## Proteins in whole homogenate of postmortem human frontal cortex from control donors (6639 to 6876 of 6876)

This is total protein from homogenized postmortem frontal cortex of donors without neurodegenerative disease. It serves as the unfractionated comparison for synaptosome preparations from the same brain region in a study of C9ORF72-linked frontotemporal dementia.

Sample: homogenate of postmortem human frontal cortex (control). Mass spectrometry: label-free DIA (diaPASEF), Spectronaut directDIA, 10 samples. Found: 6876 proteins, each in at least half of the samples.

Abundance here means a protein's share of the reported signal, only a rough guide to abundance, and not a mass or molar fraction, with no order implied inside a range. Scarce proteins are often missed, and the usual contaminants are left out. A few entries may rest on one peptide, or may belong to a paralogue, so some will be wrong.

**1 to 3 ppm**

| Gene | Protein name |
| --- | --- |
| ABHD17B | Alpha/beta hydrolase domain-containing protein 17B |
| ABI3BP | Target of Nesh-SH3 |
| ACSBG2 | Long-chain-fatty-acid--CoA ligase ACSBG2 |
| ADGRA1 | Adhesion G protein-coupled receptor A1 |
| ADRA2A | Alpha-2A adrenergic receptor |
| AFAP1 | Actin filament-associated protein 1 |
| AKAP8 | A-kinase anchor protein 8 |
| ANKLE2 | Ankyrin repeat and LEM domain-containing protein 2 |
| ANO8 | Anoctamin-8 |
| APC2 | Adenomatous polyposis coli protein 2 |
| ARHGAP4 | Rho GTPase-activating protein 4 |
| ARHGEF40 | Rho guanine nucleotide exchange factor 40 |
| BICD2 | Protein bicaudal D homolog 2 |
| BLOC1S3 | Biogenesis of lysosome-related organelles complex 1 subunit 3 |
| BLTP2 | Bridge-like lipid transfer protein family member 2 |
| BNIP3L | BCL2/adenovirus E1B 19 kDa protein-interacting protein 3-like |
| C18orf32 | UPF0729 protein C18orf32 |
| C5orf22 | UPF0489 protein C5orf22 |
| CACNA1E | Voltage-dependent R-type calcium channel subunit alpha-1E |
| CAMP | Cathelicidin antimicrobial peptide |
| CDK13 | Cyclin-dependent kinase 13 |
| CDKN2AIP | CDKN2A-interacting protein |
| CDR2L | Cerebellar degeneration-related protein 2-like |
| CHI3L2 | Chitinase-3-like protein 2 |
| CHUK | Inhibitor of nuclear factor kappa-B kinase subunit alpha |
| CMIP | C-Maf-inducing protein |
| COG3 | Conserved oligomeric Golgi complex subunit 3 |
| CRELD2 | Protein disulfide isomerase CRELD2 |
| CRTC2 | CREB-regulated transcription coactivator 2 |
| CSDC2 | Cold shock domain-containing protein C2 |
| CSMD3 | CUB and sushi domain-containing protein 3 |
| CTR9 | RNA polymerase-associated protein CTR9 homolog |
| CUSTOS | Protein CUSTOS |
| CXXC1 | CXXC-type zinc finger protein 1 |
| DAB2 | Disabled homolog 2 |
| DDX54 | ATP-dependent RNA helicase DDX54 |
| DDX56 | Probable ATP-dependent RNA helicase DDX56 |
| DIPK2A | Divergent protein kinase domain 2A |
| DNAJB9 | DnaJ homolog subfamily B member 9 |
| DNER | Delta and Notch-like epidermal growth factor-related receptor |
| DOP1B | Protein DOP1B |
| DPF1 | Zinc finger protein neuro-d4 |
| EIF2D | Eukaryotic translation initiation factor 2D |
| EIF4E3 | Eukaryotic translation initiation factor 4E type 3 |
| ELAPOR1 | Endosome/lysosome-associated apoptosis and autophagy regulator 1 |
| ELMOD1 | ELMO domain-containing protein 1 |
| ELOF1 | Transcription elongation factor 1 homolog |
| EMC7 | Endoplasmic reticulum membrane protein complex subunit 7 |
| EPHA3 | Ephrin type-A receptor 3 |
| EPHX4 | Epoxide hydrolase 4 |
| FAM124A | Protein FAM124A |
| FAM13C | Protein FAM13C |
| FBXO31 | F-box only protein 31 |
| FGF14 | Fibroblast growth factor 14 |
| FHIP2B | FHF complex subunit HOOK-interacting protein 2B |
| GOLM2 | Protein GOLM2 |
| GPN3 | GPN-loop GTPase 3 |
| GPRASP1 | G-protein coupled receptor-associated sorting protein 1 |
| GRAMD1A | Protein Aster-A |
| GREM1 | Gremlin-1 |
| GRID2 | Glutamate receptor ionotropic, delta-2 |
| GRM7 | Metabotropic glutamate receptor 7 |
| GTDC1 | tRNA-queuosine alpha-mannosyltransferase |
| IFT140 | Intraflagellar transport protein 140 homolog |
| INTS3 | Integrator complex subunit 3 |
| IRS1 | Insulin receptor substrate 1 |
| ISG20 | Interferon-stimulated gene 20 kDa protein |
| ISLR | Immunoglobulin superfamily containing leucine-rich repeat protein |
| ITGB1BP1 | Integrin beta-1-binding protein 1 |
| KDM1B | Lysine-specific histone demethylase 2 |
| KRIT1 | Krev interaction trapped protein 1 |
| LDB1 | LIM domain-binding protein 1 |
| LDB2 | LIM domain-binding protein 2 |
| LLPH | Protein LLP homolog |
| LMBRD1 | Lysosomal cobalamin transport escort protein LMBD1 |
| LONRF2 | LON peptidase N-terminal domain and RING finger protein 2 |
| LRP4 | Low-density lipoprotein receptor-related protein 4 |
| LSP1 | Lymphocyte-specific protein 1 |
| MAFG | Transcription factor MafG |
| MAP3K20 | Mitogen-activated protein kinase kinase kinase 20 |
| MCFD2 | Multiple coagulation factor deficiency protein 2 |
| MEST | Mesoderm-specific transcript homolog protein |
| MINDY2 | Ubiquitin carboxyl-terminal hydrolase MINDY-2 |
| MKRN2 | E3 ubiquitin-protein ligase makorin-2 |
| MPDZ | Multiple PDZ domain protein |
| MPHOSPH10 | U3 small nucleolar ribonucleoprotein protein MPP10 |
| MT-ND5 | NADH-ubiquinone oxidoreductase chain 5 |
| MT1X | Metallothionein-1X |
| MTIF2 | Translation initiation factor IF-2, mitochondrial |
| MTMR3 | Phosphatidylinositol-3,5-bisphosphate 3-phosphatase MTMR3 |
| NOMO1 | BOS complex subunit NOMO1 |
| NSUN5 | 28S rRNA (cytosine-C(5))-methyltransferase |
| NUDT15 | Nucleotide triphosphate diphosphatase NUDT15 |
| NWD2 | NACHT and WD repeat domain-containing protein 2 |
| OSBPL7 | Oxysterol-binding protein-related protein 7 |
| PBX1 | Pre-B-cell leukemia transcription factor 1 |
| PCDHGC3 | Protocadherin gamma-C3 |
| PDIA5 | Protein disulfide-isomerase A5 |
| PECR | Peroxisomal trans-2-enoyl-CoA reductase |
| PGLYRP2 | N-acetylmuramoyl-L-alanine amidase |
| PHF2 | Lysine-specific demethylase PHF2 |
| PHLPP1 | PH domain leucine-rich repeat-containing protein phosphatase 1 |
| PIGS | GPI-anchor transamidase component PIGS |
| PIGT | GPI-anchor transamidase component PIGT |
| PIK3R2 | Phosphatidylinositol 3-kinase regulatory subunit beta |
| PIP5K1B | Phosphatidylinositol 4-phosphate 5-kinase type-1 beta |
| PLEKHG5 | Pleckstrin homology domain-containing family G member 5 |
| PLOD2 | Procollagen-lysine,2-oxoglutarate 5-dioxygenase 2 |
| PNMA5 | Paraneoplastic antigen-like protein 5 |
| POLR3A | DNA-directed RNA polymerase III subunit RPC1 |
| PON1 | Serum paraoxonase/arylesterase 1 |
| PPP1R3F | Protein phosphatase 1 regulatory subunit 3F |
| PTP4A3 | Protein tyrosine phosphatase type IVA 3 |
| PTPN12 | Tyrosine-protein phosphatase non-receptor type 12 |
| PXN | Paxillin |
| RASGRP2 | RAS guanyl-releasing protein 2 |
| RAVER1 | Ribonucleoprotein PTB-binding 1 |
| RBFOX2 | RNA binding protein fox-1 homolog 2 |
| RBM33 | RNA-binding protein 33 |
| RBM4B | RNA-binding protein 4B |
| RCOR1 | REST corepressor 1 |
| RELL1 | RELT-like protein 1 |
| REPIN1 | DNA-binding protein REPIN1 |
| RETREG1 | Reticulophagy regulator 1 |
| RFXAP | Regulatory factor X-associated protein |
| RICTOR | Rapamycin-insensitive companion of mTOR |
| RNASE7 | Ribonuclease 7 |
| ROMO1 | Reactive oxygen species modulator 1 |
| RRAGB | Ras-related GTP-binding protein B |
| RSF1 | Remodeling and spacing factor 1 |
| SAMD4B | Protein Smaug homolog 2 |
| SAMSN1 | SAM domain-containing protein SAMSN-1 |
| SCN3B | Sodium channel regulatory subunit beta-3 |
| SLC46A1 | Proton-coupled folate transporter |
| SMIM12 | Small integral membrane protein 12 |
| SMUG1 | Single-strand selective monofunctional uracil DNA glycosylase |
| SPIN3 | Spindlin-3 |
| SRCAP | Helicase SRCAP |
| SYTL3 | Synaptotagmin-like protein 3 |
| TBC1D19 | TBC1 domain family member 19 |
| TIMM22 | Mitochondrial import inner membrane translocase subunit Tim22 |
| TMEM175 | Endosomal/lysosomal proton channel TMEM175 |
| TMEM179B | Transmembrane protein 179B |
| TMT1B | Thiol S-methyltransferase TMT1B |
| TRAF6 | TNF receptor-associated factor 6 |
| TRAFD1 | TRAF-type zinc finger domain-containing protein 1 |
| TRMT1L | tRNA (guanine(27)-N(2))-dimethyltransferase |
| TRMT61A | tRNA (adenine(58)-N(1))-methyltransferase catalytic subunit TRMT61A |
| UBP1 | Upstream-binding protein 1 |
| UTP6 | U3 small nucleolar RNA-associated protein 6 homolog |
| VMP1 | Vacuole membrane protein 1 |
| VOPP1 | WW domain binding protein VOPP1 |
| WDR35 | WD repeat-containing protein 35 |
| XPO5 | Exportin-5 |
| ZC3H11A | Zinc finger CCCH domain-containing protein 11A |
| ZFYVE27 | Protrudin |
| ZNF483 | Zinc finger protein 483 |

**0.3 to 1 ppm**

| Gene | Protein |
| --- | --- |
| ADGRF5 | Adhesion G protein-coupled receptor F5 |
| ANAPC5 | Anaphase-promoting complex subunit 5 |
| ANKRD13A | Ankyrin repeat domain-containing protein 13A |
| ARAP2 | Arf-GAP with Rho-GAP domain, ANK repeat and PH domain-containing protein 2 |
| ARMCX4 | Armadillo repeat-containing X-linked protein 4 |
| BCCIP | BRCA2 and CDKN1A-interacting protein |
| BCL7B | B-cell CLL/lymphoma 7 protein family member B |
| CACUL1 | CDK2-associated and cullin domain-containing protein 1 |
| CASC3 | Protein CASC3 |
| CCDC85C | Coiled-coil domain-containing protein 85C |
| CCDC86 | Coiled-coil domain-containing protein 86 |
| CCSER2 | Serine-rich coiled-coil domain-containing protein 2 |
| CTDP1 | RNA polymerase II subunit A C-terminal domain phosphatase |
| DDX19B | ATP-dependent RNA helicase DDX19B |
| DHODH | Dihydroorotate dehydrogenase (quinone), mitochondrial |
| DOP1A | Protein DOP1A |
| DYRK1B | Dual specificity tyrosine-phosphorylation-regulated kinase 1B |
| EFEMP2 | EGF-containing fibulin-like extracellular matrix protein 2 |
| EIF1AD | Probable RNA-binding protein EIF1AD |
| EPB41L4B | Band 4.1-like protein 4B |
| ETNK1 | Ethanolamine kinase 1 |
| FAM210B | Protein FAM210B, mitochondrial |
| FAM234A | Protein FAM234A |
| FAT3 | Protocadherin Fat 3 |
| FOXJ3 | Forkhead box protein J3 |
| FRS3 | Fibroblast growth factor receptor substrate 3 |
| GRIK2 | Glutamate receptor ionotropic, kainate 2 |
| HERPUD2 | Homocysteine-responsive endoplasmic reticulum-resident ubiquitin-like domain member 2 protein |
| HPS5 | BLOC-2 complex member HPS5 |
| ICMT | Protein-S-isoprenylcysteine O-methyltransferase |
| IGSF3 | Immunoglobulin superfamily member 3 |
| KLHL11 | Kelch-like protein 11 |
| KRTCAP2 | Dolichyl-diphosphooligosaccharide--protein glycosyltransferase subunit KCP2 |
| LEO1 | RNA polymerase-associated protein LEO1 |
| LMF1 | Lipase maturation factor 1 |
| LPA | Apolipoprotein(a) |
| MB | Myoglobin |
| MED1 | Mediator of RNA polymerase II transcription subunit 1 |
| MRPL33 | Large ribosomal subunit protein bL33m |
| MSLN | Mesothelin |
| MTA3 | Metastasis-associated protein MTA3 |
| NHSL1 | NHS-like protein 1 |
| NOSIP | Nitric oxide synthase-interacting protein |
| NSA2 | Ribosome biogenesis protein NSA2 homolog |
| OPRM1 | Mu-type opioid receptor |
| PHIP | PH-interacting protein |
| PLD1 | Phospholipase D1 |
| RAI14 | Ankycorbin |
| RFC3 | Replication factor C subunit 3 |
| RRP1 | Ribosomal RNA processing protein 1 homolog A |
| S1PR5 | Sphingosine 1-phosphate receptor 5 |
| SBSPON | Somatomedin-B and thrombospondin type-1 domain-containing protein |
| SDF4 | 45 kDa calcium-binding protein |
| SEC14L4 | SEC14-like protein 4 |
| SIDT2 | SID1 transmembrane family member 2 |
| SLC35E1 | Solute carrier family 35 member E1 |
| SLC39A14 | Metal cation symporter ZIP14 |
| SSH1 | Protein phosphatase Slingshot homolog 1 |
| SYK | Tyrosine-protein kinase SYK |
| TFPI2 | Tissue factor pathway inhibitor 2 |
| TLE1 | Transducin-like enhancer protein 1 |
| TLE3 | Transducin-like enhancer protein 3 |
| TMBIM6 | Bax inhibitor 1 |
| TMEM14C | Transmembrane protein 14C |
| TMEM222 | Transmembrane protein 222 |
| TNIP1 | TNFAIP3-interacting protein 1 |
| TOMM6 | Mitochondrial import receptor subunit TOM6 homolog |
| TSR3 | 18S rRNA aminocarboxypropyltransferase |
| TTI2 | TELO2-interacting protein 2 |
| UACA | Uveal autoantigen with coiled-coil domains and ankyrin repeats |
| UMODL1 | Uromodulin-like 1 |
| USP9Y | Ubiquitin carboxyl-terminal hydrolase 9Y |
| VIRMA | Protein virilizer homolog |
| WIF1 | Wnt inhibitory factor 1 |
| WRAP73 | WD repeat-containing protein WRAP73 |
| ZNF593 | Zinc finger protein 593 |
| ZNF687 | Zinc finger protein 687 |
| ZNF787 | Zinc finger protein 787 |
| ZNRD2 | Protein ZNRD2 |

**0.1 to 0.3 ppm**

| Gene name | Description |
| --- | --- |
| CCNT2 | Cyclin-T2 |
| NOL4 | Nucleolar protein 4 |